## HPX, Hemopexin, Sus scrofa

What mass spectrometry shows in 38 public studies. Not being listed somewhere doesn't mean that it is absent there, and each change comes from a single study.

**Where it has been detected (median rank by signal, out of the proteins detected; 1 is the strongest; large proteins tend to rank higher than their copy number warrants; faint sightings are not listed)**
* cerebrospinal fluid  no. 9 of 740 (1 study)
* pituitary gland  no. 29 of 6400 (1 study)
* blood plasma  no. 13 of 1000 (1 study)
* blood serum  no. 12 of 320 (1 study)
* breast  no. 33 of 2200 (1 study)
* lung  no. 67 of 6100 (1 study)
* lung upper lobe  no. 57 of 2900 (1 study)
* lung  no. 88 of 4600 (1 study)
* lung lower lobe  no. 86 of 3200 (1 study)
* right atrium  no. 120 of 5200 (1 study)
* fermented sausage (Sus scrofa with Lactococcus lactis)  no. 85 of 1900 (1 study)
* right ventricle  no. 150 of 5000 (1 study)
* left ventricle  no. 160 of 5000 (1 study)
* left atrium  no. 190 of 5200 (1 study)
* adenohypophysis  no. 130 of 2600 (1 study)
* distal colon  no. 170 of 3200 (1 study)
* vocal fold  no. 140 of 1600 (1 study)
* stomach pylorus  no. 240 of 3000 (1 study)
* heart left ventricle  no. 210 of 2400 (2 studies, 160 to 270)
* triceps brachii muscle  no. 140 of 950 (1 study)
* stomach fundus  no. 230 of 2400 (1 study)
* cecum  no. 300 of 3500 (1 study)
* heart  no. 230 of 1700 (3 studies, 220 to 450)
* biceps femoris muscle  no. 170 of 910 (1 study)
* duodenum  no. 360 of 3500 (1 study)
* ileum  no. 360 of 3300 (1 study)
* skeletal muscle  no. 280 of 1800 (4 studies, 98 to 450)
* ileal contents  no. 130 of 270 (1 study)
* proximal colon  no. 480 of 3500 (1 study)
* liver  no. 320 of 1500 (1 study)
* skeletal muscle (thigh)  no. 350 of 1700 (1 study)
* jejunum (Sus scrofa domesticus with Porcine epidemic diarrhea virus)  no. 310 of 1300 (1 study)
* feces (microbial community with Sus scrofa domesticus)  no. 120 of 160 (1 study)
* jejunum  no. 550 of 3500 (1 study)
* artery  no. 440 of 2100 (1 study)
* small intestine submucosa  no. 360 of 1300 (1 study)
* skeletal muscle (upper arm)  no. 410 of 1600 (1 study)
* jejunum  no. 420 of 1300 (1 study)
* liver  no. 840 of 3700 (2 studies, 330 to 1400)
* pancreas  no. 1100 of 6500 (2 studies, 530 to 1700)
* skeletal muscle  no. 400 of 780 (1 study)
* endometrium  no. 1100 of 5100 (1 study)
* heart  no. 580 of 1400 (1 study)
* glomerulus  no. 620 of 1400 (1 study)
* kidney  no. 1200 of 3300 (1 study)
* granulosa cells  no. 1800 of 4300 (1 study)
* caudate nucleus  no. 3000 of 5100 (1 study)
* longissimus dorsi muscle  no. 3100 of 5100 (1 study)

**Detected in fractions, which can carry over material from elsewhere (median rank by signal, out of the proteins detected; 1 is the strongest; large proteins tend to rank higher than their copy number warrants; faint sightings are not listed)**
* blood plasma, depleted of abundant proteins  no. 17 of 1100 (1 study)
* blood serum, depleted of abundant proteins  no. 30 of 390 (1 study)
* wastewater, soluble fraction (Homo sapiens with Sus scrofa with Gallus gallus with Bos taurus with Rattus norvegicus with Mus musculus)  no. 41 of 620 (1 study)
* artery, decellularized extracellular matrix  no. 290 of 2400 (1 study)
* kidney, cytosol  no. 290 of 1600 (1 study)
* liver, cytosol  no. 280 of 1300 (1 study)
* gastric parietal cells, stimulation-associated vesicles  no. 510 of 2400 (1 study)
* gastric parietal cells, tubulovesicles  no. 540 of 2400 (1 study)

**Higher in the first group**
* 6 months vs 0 months old, large-body Lijiang pigs [longissimus dorsi muscle of large-body Lijiang pigs]: 43-fold (n=3)
* 6 months vs 0 months old, small-body Lijiang pigs [longissimus dorsi muscle of small-body Lijiang pigs]: 14-fold (n=3)
* DMD exon 52 deletion vs wild type, 4 months old [skeletal muscle of domestic pigs]: 2.5-fold (n=4)
* DMD exon 52 deletion vs wild type, older than 6 months [skeletal muscle of domestic pigs]: 4.4-fold (n=2)

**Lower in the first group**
* abdominal sepsis with early APRV vs sham laparotomy [blood plasma of female Yorkshire pigs depleted of abundant proteins, 36 h into the experiment]: 1.9-fold (n=4)
* decellularized vs native tissue [decellularized extracellular matrix from pig vocal fold vs native vocal fold tissue of pig]: 20-fold (n=6)